Title: Protein tweety homolog (CELE_M28.8) in Caenorhabditis elegans

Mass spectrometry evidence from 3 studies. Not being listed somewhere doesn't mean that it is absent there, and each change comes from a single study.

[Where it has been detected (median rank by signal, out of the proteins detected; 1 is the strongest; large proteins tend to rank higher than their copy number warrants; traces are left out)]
whole organism [rank 3000 of 5300 (1 study)]

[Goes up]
whole L1 larvae of Caenorhabditis elegans (wild type N2) | UV-B (60 mJ/cm2, 6 h) vs mock treatment | 2-fold (n=5)
whole L1 larvae of Caenorhabditis elegans lin-52(n771) mutants | UV-B (60 mJ/cm2, 6 h) vs mock treatment | 1.8-fold (n=5)

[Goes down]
whole daf-2(e1370) mutant Caenorhabditis elegans larvae | L3 larvae (exiting dauer) vs dauer larvae | quantified only in dauer (n=3)